## Vitis vinifera VIT_13s0019g04140, Chlorophyll a-b binding protein, chloroplastic

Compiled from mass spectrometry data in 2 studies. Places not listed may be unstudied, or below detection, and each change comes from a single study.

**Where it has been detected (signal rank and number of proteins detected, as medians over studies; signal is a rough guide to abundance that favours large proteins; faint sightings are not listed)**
• young leaf (Vitis vinifera with Grapevine red blotch virus); #98 of 2400 (1 study)
• young leaf; #120 of 2400 (1 study)
• berry mesocarp; #120 of 1400 (1 study)
• leaf (Vitis vinifera with Grapevine red blotch virus); #290 of 3000 (1 study)
• leaf; #300 of 2900 (1 study)
• leaf petiole; #1800 of 3900 (1 study)
• leaf petiole (Vitis vinifera with Grapevine red blotch virus); #2000 of 4000 (1 study)

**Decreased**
• post-veraison vs pre-veraison — berry mesocarp of Niagara Rosada grapevine — 3.3-fold (n=3)
• post-veraison vs veraison — berry mesocarp of Niagara Rosada grapevine — 2.5-fold (n=3)